== DNAJC11 (DnaJ heat shock protein family (Hsp40) member C11), Gallus gallus ==

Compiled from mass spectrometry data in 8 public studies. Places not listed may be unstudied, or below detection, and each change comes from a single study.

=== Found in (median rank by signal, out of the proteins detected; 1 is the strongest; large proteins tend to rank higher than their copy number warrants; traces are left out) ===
  chondrogenic micromass culture — rank 1400 of 5900 (1 study)
  DT40 cells — rank 1600 of 5100 (2 studies, 1100 to 2100)
  liver — rank 1600 of 5300 (1 study)
  brain — rank 2600 of 6300 (1 study)
  bursa of Fabricius (Gallus gallus with Reticuloendotheliosis virus) — rank 2800 of 5600 (1 study)
  midbrain — rank 3900 of 5800 (1 study)

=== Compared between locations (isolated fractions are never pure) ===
  migrasomes (collagen) vs cell body — Gallus gallus embryo cells — 1.6x lower (n=3)